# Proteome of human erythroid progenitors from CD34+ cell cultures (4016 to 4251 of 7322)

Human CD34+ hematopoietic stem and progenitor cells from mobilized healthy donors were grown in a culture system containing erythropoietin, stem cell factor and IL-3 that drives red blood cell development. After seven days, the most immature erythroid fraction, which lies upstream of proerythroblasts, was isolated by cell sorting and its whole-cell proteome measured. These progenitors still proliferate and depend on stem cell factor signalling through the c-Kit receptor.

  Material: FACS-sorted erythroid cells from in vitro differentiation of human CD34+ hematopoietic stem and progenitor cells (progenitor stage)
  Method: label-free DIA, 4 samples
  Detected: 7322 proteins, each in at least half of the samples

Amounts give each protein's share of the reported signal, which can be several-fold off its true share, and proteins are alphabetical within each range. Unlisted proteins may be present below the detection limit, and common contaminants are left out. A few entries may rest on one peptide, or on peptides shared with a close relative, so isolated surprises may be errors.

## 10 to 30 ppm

| symbol | accession |
| --- | --- |
| AAK1 | Q2M2I8 |
| ABCD3 | P28288 |
| AGL | P35573 |
| AKT1S1 | Q96B36 |
| ANKFY1 | Q9P2R3 |
| AP1G2 | O75843 |
| ASAP1 | Q9ULH1 |
| ASPH | Q12797 |
| ATAD2B | Q9ULI0 |
| AVL9 | Q8NBF6 |
| BDH2 | Q9BUT1 |
| BET1L | Q9NYM9 |
| BID | P55957 |
| BRCC3 | P46736 |
| BTAF1 | O14981 |
| C15orf40 | Q8WUR7 |
| C18orf32 | Q8TCD1 |
| CANT1 | Q8WVQ1 |
| CAPN7 | Q9Y6W3 |
| CBFA2T3 | O75081 |
| CDC23 | Q9UJX2 |
| CDC45 | O75419 |
| CDCA5 | Q96FF9 |
| CDIPT | O14735 |
| CENPH | Q9H3R5 |
| CENPS | Q8N2Z9 |
| CEP170 | Q5SW79 |
| CERT1 | Q9Y5P4 |
| CHAC2 | Q8WUX2 |
| CHD9 | Q3L8U1 |
| CHEK1 | O14757 |
| CHTF18 | Q8WVB6 |
| CIB1 | Q99828 |
| CKAP2 | Q8WWK9 |
| CLCN3 | P51790 |
| CLCN7 | P51798 |
| CNIH4 | Q9P003 |
| CNNM3 | Q8NE01 |
| CNOT11 | Q9UKZ1 |
| COA7 | Q96BR5 |
| COG4 | Q9H9E3 |
| COMMD5 | Q9GZQ3 |
| COMMD6 | Q7Z4G1 |
| COMMD7 | Q86VX2 |
| COQ5 | Q5HYK3 |
| CPQ | Q9Y646 |
| CRBN | Q96SW2 |
| CSNK1D | P48730 |
| CTSL | P07711 |
| CWC22 | Q9HCG8 |
| CYBC1 | Q9BQA9 |
| CYFIP2 | Q96F07 |
| DAPK1 | P53355 |
| DBR1 | Q9UK59 |
| DBT | P11182 |
| DCP1A | Q9NPI6 |
| DDRGK1 | Q96HY6 |
| DDX28 | Q9NUL7 |
| DERPC | P0CG12 |
| DLG1 | Q12959 |
| DMAC2 | Q9NW81 |
| DSN1 | Q9H410 |
| EFR3A | Q14156 |
| ELP4 | Q96EB1 |
| EML2 | O95834 |
| EP300 | Q09472 |
| EPCAM | P16422 |
| ERCC6L | Q2NKX8 |
| ERLEC1 | Q96DZ1 |
| EVI2B | P34910 |
| EZH2 | Q15910 |
| FAM3A | P98173 |
| FHDC1 | Q9C0D6 |
| FHIP2A | Q5W0V3 |
| FHL1 | Q13642 |
| FLCN | Q8NFG4 |
| FOXK2 | Q01167 |
| FRYL | O94915 |
| FUT8 | Q9BYC5 |
| FXR2 | P51116 |
| GALK2 | Q01415 |
| GCAT | O75600 |
| GCHFR | P30047 |
| GGA2 | Q9UJY4 |
| GIT2 | Q14161 |
| GNA15 | P30679 |
| GNL3L | Q9NVN8 |
| GOPC | Q9HD26 |
| GPANK1 | O95872 |
| GTF2H4 | Q92759 |
| GXYLT1 | Q4G148 |
| H0YIV9 | H0YIV9 |
| HDDC3 | Q8N4P3 |
| HEATR3 | Q7Z4Q2 |
| HOOK3 | Q86VS8 |
| IFI16 | Q16666 |
| ING3 | Q9NXR8 |
| INIP | Q9NRY2 |
| INTS14 | Q96SY0 |
| INTS3 | Q68E01 |
| INTS4 | Q96HW7 |
| INTS7 | Q9NVH2 |
| JUND | P17535 |
| KIF21B | O75037 |
| KIFBP | Q96EK5 |
| LAGE3 | Q14657 |
| LANCL2 | Q9NS86 |
| LDLR | P01130 |
| LMF2 | Q9BU23 |
| LRCH3 | Q96II8 |
| LTN1 | O94822 |
| LUZP1 | Q86V48 |
| MAD1L1 | Q9Y6D9 |
| MAN2A1 | Q16706 |
| MAP3K20 | Q9NYL2 |
| MAP7D1 | Q3KQU3 |
| MBLAC2 | Q68D91 |
| MCCC1 | Q96RQ3 |
| MEA1 | Q16626 |
| MED15 | Q96RN5 |
| MED16 | Q9Y2X0 |
| MED17 | A0A1W2PRB8 |
| MED30 | Q96HR3 |
| METTL16 | Q86W50 |
| METTL5 | Q9NRN9 |
| MLYCD | O95822 |
| MOB3A | Q96BX8 |
| MRPL30 | Q8TCC3 |
| MRPL33 | O75394 |
| MRPL57 | Q9BQC6 |
| MSRA | Q9UJ68 |
| MTCH1 | Q9NZJ7 |
| MTERF1 | Q99551 |
| MTG1 | Q9BT17 |
| MTG2 | Q9H4K7 |
| MTOR | P42345 |
| MVP | Q14764 |
| NARS2 | Q96I59 |
| NCAPH2 | Q6IBW4 |
| NDE1 | Q9NXR1 |
| NDUFAF1 | Q9Y375 |
| NEDD1 | Q8NHV4 |
| NFATC2 | Q13469 |
| NFU1 | Q9UMS0 |
| NHEJ1 | Q9H9Q4 |
| NME4 | O00746 |
| NOL8 | Q76FK4 |
| NPL | Q9BXD5 |
| NSD2 | O96028 |
| NSMCE1 | Q8WV22 |
| NT5C | Q8TCD5 |
| NVL | O15381 |
| OPTN | Q96CV9 |
| OXSM | Q9NWU1 |
| PALS2 | Q9NZW5 |
| PDCD2 | Q16342 |
| PDPR | Q8NCN5 |
| PDZK1IP1 | Q13113 |
| PECAM1 | P16284 |
| PHIP | Q8WWQ0 |
| PHRF1 | Q9P1Y6 |
| PHYH | O14832 |
| PIK3R1 | P27986 |
| PKIG | Q9Y2B9 |
| PLCB3 | Q01970 |
| PLEKHB2 | Q96CS7 |
| PLXNB2 | O15031 |
| POFUT1 | Q9H488 |
| POLQ | O75417 |
| POLR2D | O15514 |
| POLR2M | Q6EEV4 |
| POLR3B | Q9NW08 |
| PPP1R2 | P41236 |
| PRC1 | O43663 |
| PREPL | Q4J6C6 |
| PRPF39 | Q86UA1 |
| PRUNE1 | Q86TP1 |
| PTPN23 | Q9H3S7 |
| QPCTL | Q9NXS2 |
| QSOX1 | O00391 |
| QSOX2 | Q6ZRP7 |
| RAB37 | Q96AX2 |
| RAB4B | P61018 |
| RACGAP1 | Q9H0H5 |
| RAD51AP1 | Q96B01 |
| RALBP1 | Q15311 |
| RARS2 | Q5T160 |
| RCN2 | Q14257 |
| REEP4 | Q9H6H4 |
| RESF1 | Q9HCM1 |
| RFX1 | P22670 |
| RHEX | Q6ZWK4 |
| RICTOR | Q6R327 |
| RNF2 | Q99496 |
| RNF220 | Q5VTB9 |
| RPP40 | O75818 |
| RPUSD2 | Q8IZ73 |
| RXRB | P28702 |
| SAMHD1 | Q9Y3Z3 |
| SCLY | Q96I15 |
| SEC24B | O95487 |
| SLC19A1 | P41440 |
| SLC20A1 | Q8WUM9 |
| SLC39A1 | Q9NY26 |
| SLC44A2 | Q8IWA5 |
| SRBD1 | Q8N5C6 |
| ST3GAL2 | Q16842 |
| STAG1 | Q8WVM7 |
| TBP | P20226 |
| TCF3 | P15923 |
| THTPA | Q9BU02 |
| TMEM11 | P17152 |
| TMEM256 | Q8N2U0 |
| TNFRSF10B | O14763 |
| TOR4A | Q9NXH8 |
| TRAFD1 | O14545 |
| TSEN34 | Q9BSV6 |
| TTC33 | Q6PID6 |
| TXNL4A | P83876 |
| TYMP | P19971 |
| UBA7 | P41226 |
| UBE2F | Q969M7 |
| UBE2G1 | P62253 |
| UBE3C | Q15386 |
| UBE4B | O95155 |
| UBQLN2 | Q9UHD9 |
| USP4 | Q13107 |
| UXT | Q9UBK9 |
| VPS13A | Q96RL7 |
| VPS13C | Q709C8 |
| WDFY1 | Q8IWB7 |
| XK | P51811 |
| YTHDC1 | Q96MU7 |
| ZBTB7A | O95365 |
| ZMYM3 | Q14202 |
| ZWILCH | Q9H900 |